small monomeric GTPase (Sar1a) in Rattus norvegicus [Q6AY18]

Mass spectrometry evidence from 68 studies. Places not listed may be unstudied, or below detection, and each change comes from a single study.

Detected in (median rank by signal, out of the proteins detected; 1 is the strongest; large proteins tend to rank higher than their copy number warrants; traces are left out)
• spermatids  #220 of 4200 (1 study)
• spermatocytes  #240 of 4300 (1 study)
• heart primordium  #400 of 7200 (1 study)
• primitive heart tube  #500 of 7100 (1 study)
• prostate  #420 of 3900 (1 study)
• Sertoli cells  #460 of 4400 (1 study)
• trigeminal ganglion  #520 of 4800 (1 study)
• oligodendrocyte precursor cells  #440 of 3400 (1 study)
• cardiac fibroblasts  #450 of 2800 (1 study)
• PC12 cells  #540 of 3700 (2 studies, 360 to 720)
• INS-1E cells  #720 of 6300 (2 studies, 250 to 1200)
• bone marrow mesenchymal stromal cells  #800 of 7300 (1 study)
• neurointermediate lobe of pituitary  #810 of 7400 (2 studies, 570 to 1100)
• cardiomyocytes  #620 of 4000 (3 studies, 590 to 3000)
• RCS cells  #600 of 3400 (1 study)
• cerebral cortex  #650 of 3900 (1 study)
• cultured neuronal cells  #850 of 6300 (1 study)
• atrial cardiomyocytes  #790 of 4400 (1 study)
• cerebellum molecular layer  #930 of 5100 (1 study)
• cerebellar white matter  #960 of 4900 (1 study)
• lung  #1000 of 5100 (1 study)
• astrocytes  #670 of 2200 (2 studies, 380 to 960)
• skin  #400 of 780 (1 study)
• submandibular gland  #1000 of 4700 (1 study)
• ovary  #750 of 2400 (1 study)
• cochlea  #710 of 2000 (1 study)
• skeletal muscle  #980 of 3400 (1 study)
• liver  #980 of 3400 (5 studies, 520 to 1600)
• periodontal ligament  #420 of 600 (1 study)
• cardiomyocyte-neuron co-culture  #860 of 2500 (1 study)
• C6 cells  #500 of 770 (1 study)
• heart  #1100 of 3200 (6 studies, 890 to 2500)
• hippocampus  #1300 of 4200 (10 studies, middle half 1100 to 1300)
• neocortex  #1100 of 3300 (1 study)
• medial amygdala  #1300 of 4500 (1 study)
• cortical neurons  #1400 of 4700 (1 study)
• spinal cord  #1800 of 7100 (1 study)
• kidney  #1600 of 5100 (3 studies, 1300 to 1900)
• testis  #1500 of 4400 (2 studies, 1300 to 1600)
• spinal dorsal horn  #960 of 1700 (1 study)
• brain  #1400 of 3300 (5 studies, 1300 to 1800)
• heart left ventricle  #1300 of 3000 (2 studies, 1200 to 1400)
• colon  #1100 of 1800 (1 study)
• R28 cells  #1700 of 4200 (1 study)
• INS-1 cells  #2000 of 5000 (1 study)
• frontal cortex  #2600 of 5800 (2 studies, 1900 to 3200)
• nucleus accumbens  #2800 of 5900 (2 studies, 2500 to 3200)

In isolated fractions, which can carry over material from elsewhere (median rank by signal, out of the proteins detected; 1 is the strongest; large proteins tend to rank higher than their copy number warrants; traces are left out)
• INS-1E cells, cytoplasm  #460 of 6800 (1 study)
• INS-1E cells, nucleus  #680 of 9300 (1 study)
• liver, microsomes  #560 of 5400 (1 study)
• INS-1E cells, membranes  #980 of 9300 (1 study)
• L6 myoblasts, membranes  #990 of 6200 (1 study)

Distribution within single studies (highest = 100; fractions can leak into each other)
• fractions of INS-1E cells: whole 100, cytoplasm 81, nucleus 29, membranes 23

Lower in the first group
• 7-day myotubes vs undifferentiated myoblasts — membrane-enriched fraction of rat L6 myoblast cell line differentiated into myotubes — 1.3-fold (n=3)
• Torin1 vs untreated, Tex264 knockout — rat RCS chondrosarcoma cells — 1.5-fold (n=4)

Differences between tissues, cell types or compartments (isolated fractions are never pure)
• cytoplasm vs total lysate — Rattus norvegicus INS-1E cells — 1.6-fold lower (n=3)
• membrane fraction vs total lysate — Rattus norvegicus INS-1E cells — 5.2-fold lower (n=3)
• lung vs kidney — Rattus norvegicus — 1.5-fold higher (n=4)
• leg muscle vs kidney — Rattus norvegicus — 1.8-fold higher (n=4)